Arfip1 (Arfaptin-1) in Rattus norvegicus [Q9JHU5]

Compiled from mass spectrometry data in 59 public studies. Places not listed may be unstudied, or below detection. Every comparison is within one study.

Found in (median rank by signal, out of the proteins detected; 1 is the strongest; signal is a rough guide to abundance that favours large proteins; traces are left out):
- INS-1E cells [no. 900 of 6300 (2 studies, 700 to 1100)]
- neurointermediate lobe of pituitary [no. 1200 of 7400 (2 studies, 980 to 1400)]
- NR8383 cells [no. 870 of 3700 (2 studies, 480 to 1200)]
- NR8383 macrophages [no. 530 of 1300 (1 study)]
- submandibular gland [no. 1000 of 4700 (1 study)]
- INS-1 832/13 cells [no. 920 of 3200 (1 study)]
- heart primordium [no. 1500 of 7200 (1 study)]
- RCS cells [no. 1100 of 3400 (1 study)]
- primitive heart tube [no. 1600 of 7100 (1 study)]
- INS-1 cells [no. 1300 of 5000 (1 study)]
- cultured neuronal cells [no. 1500 of 6300 (1 study)]
- trigeminal ganglion [no. 1300 of 4800 (1 study)]
- cardiomyocytes [no. 1300 of 4000 (3 studies, 940 to 1600)]
- bone marrow mesenchymal stromal cells [no. 1800 of 7300 (1 study)]
- astrocytes [no. 1300 of 3700 (1 study)]
- cardiac fibroblasts [no. 1100 of 2800 (1 study)]
- Sertoli cells [no. 1500 of 4400 (1 study)]
- PC12 cells [no. 1400 of 3600 (3 studies, 460 to 1400)]
- oligodendrocyte precursor cells [no. 1400 of 3400 (1 study)]
- lateral septum [no. 1500 of 3800 (1 study)]
- lung [no. 1800 of 5100 (3 studies, 1300 to 2000)]
- ovary [no. 1300 of 2400 (1 study)]
- kidney [no. 1800 of 5100 (5 studies, 1400 to 2700)]
- kidney tubules [no. 2000 of 5900 (1 study)]
- left atrium [no. 2100 of 5600 (1 study)]
- hippocampus [no. 2500 of 8000 (3 studies, 2000 to 4900)]
- right atrium [no. 2200 of 5700 (1 study)]
- glomerulus [no. 2300 of 6200 (1 study)]
- spleen [no. 1600 of 2600 (1 study)]
- spinal cord [no. 2500 of 5700 (4 studies, 1400 to 3500)]
- right ventricle [no. 2400 of 5300 (1 study)]
- left ventricle [no. 2400 of 5400 (1 study)]
- liver [no. 2200 of 4300 (4 studies, 1900 to 2800)]
- cerebellum molecular layer [no. 2700 of 5100 (1 study)]
- atrial cardiomyocytes [no. 2500 of 4400 (1 study)]
- cerebellar white matter [no. 2700 of 4900 (1 study)]
- testis [no. 2200 of 3100 (3 studies, 2000 to 2500)]
- heart [no. 2900 of 4600 (5 studies, 2200 to 3300)]
- frontal cortex [no. 3400 of 5800 (2 studies, 2400 to 4300)]
- cortical neurons [no. 3100 of 4700 (1 study)]

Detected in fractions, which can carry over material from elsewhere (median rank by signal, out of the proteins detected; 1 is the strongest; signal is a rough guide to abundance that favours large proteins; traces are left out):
- brain, synaptic vesicles [no. 180 of 3200 (1 study)]
- PC12 cells, culture medium [no. 130 of 1200 (1 study)]
- INS-1E cells, cytoplasm [no. 600 of 6800 (1 study)]
- cultured neuronal cells, culture medium [no. 680 of 2900 (1 study)]

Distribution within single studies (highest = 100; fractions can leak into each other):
- lung 100, kidney 92, testis 65, skeletal muscle 32
- fractions of INS-1E cells: cytoplasm 100, whole 38, nucleus 4, membranes 3

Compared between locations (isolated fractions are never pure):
- synaptic vesicle fraction vs synaptosome fraction [Rattus norvegicus brain]: quantified only in Synaptic vesicles (n=3)
- cardiac fibroblasts vs cardiomyocytes [Rattus norvegicus]: 1.6-fold higher (n=3)
- defect callus with scaffold vs contralateral bone, non-diabetic rats, 21 days [femoral bone tissue of rats]: 1.6-fold higher (n=4)
- defect callus with scaffold vs contralateral bone, diabetic rats, 21 days [femoral bone tissue of rats]: 1.4-fold higher (n=4)
- cytoplasm vs total lysate [Rattus norvegicus INS-1E cells]: 2-fold higher (n=3)
- membrane fraction vs total lysate [Rattus norvegicus INS-1E cells]: 14-fold lower (n=3)
- nucleus vs total lysate [Rattus norvegicus INS-1E cells]: 9.6-fold lower (n=3)
- leg muscle vs kidney [Rattus norvegicus]: 2.5-fold lower (n=4)

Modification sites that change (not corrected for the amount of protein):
- S36 phosphorylation (Q9JHU5): DNP vs untreated [differentiated rat L6 myotubes]: quantified only in DNP (n=4)
- S36 phosphorylation (Q9JHU5): aripiprazole vs untreated [differentiated rat L6 myotubes]: quantified only in aripiprazole (n=4)
- S39 phosphorylation (Q9JHU5): DNP vs untreated [differentiated rat L6 myotubes]: 13-fold higher (n=4)
- S39 phosphorylation (Q9JHU5): aripiprazole vs untreated [differentiated rat L6 myotubes]: 27-fold higher (n=4)
- S44 phosphorylation (Q9JHU5): DNP vs untreated [differentiated rat L6 myotubes]: quantified only in DNP (n=4)
- S44 phosphorylation (Q9JHU5): aripiprazole vs untreated [differentiated rat L6 myotubes]: quantified only in aripiprazole (n=4)